Title: Large ribosomal subunit protein uL13x (RPL13AC), Arabidopsis thaliana

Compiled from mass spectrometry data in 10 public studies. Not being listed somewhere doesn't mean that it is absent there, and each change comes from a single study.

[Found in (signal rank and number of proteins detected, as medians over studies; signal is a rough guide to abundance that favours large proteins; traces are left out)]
  embryo	rank 850 of 1900 (1 study)
  leaf	rank 1800 of 4300 (1 study)
  seedling	rank 2200 of 6300 (3 studies, 650 to 4500)
  whole plant	rank 3100 of 7700 (2 studies, 3000 to 3200)
  mature pollen	rank 2400 of 3700 (1 study)

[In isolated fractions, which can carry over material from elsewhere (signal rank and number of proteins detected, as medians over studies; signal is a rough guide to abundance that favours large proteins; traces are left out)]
  seed, monosomes	rank 840 of 6300 (1 study)

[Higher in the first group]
  imbibed (48 h) vs after-ripened seeds, monosomal fraction, in seeds of Arabidopsis thaliana accession Col-0: 4.9x (n=3)

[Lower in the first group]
  Cvi-0 vs Col-0, imbibed seeds, monosomal fraction, in seeds of Arabidopsis thaliana accession Cvi-0 vs seeds of Arabidopsis thaliana accession Col-0: 33x (n=3)
  Cvi-0 vs Col-0, imbibed seeds, polysomal fraction, in seeds of Arabidopsis thaliana accession Cvi-0 vs seeds of Arabidopsis thaliana accession Col-0: 13x (n=3)
  nitrogen starvation vs control with nitrogen, in Arabidopsis thaliana Col-0 plants: 1.5x (n=4)
  nitrogen starvation vs control with nitrogen, in atg5 knockout, in Arabidopsis thaliana plants: 1.7x (n=4)
  nitrogen starvation vs control with nitrogen, in atg7 knockout, in Arabidopsis thaliana plants: 1.8x (n=4)
  nitrogen starvation vs control with nitrogen, in atg8 nine-gene mutant, in Arabidopsis thaliana plants: 1.7x (n=4)

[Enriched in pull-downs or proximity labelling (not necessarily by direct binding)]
  YFP-RH3 pull-down vs untransformed control, Pst DC3000 (HopZ1a) inoculated, in anti-GFP pull-downs from leaves of adult Arabidopsis thaliana plants inoculated with Pseudomonas syringae pv. tomato DC3000 (HopZ1a): 3.3x (n=3)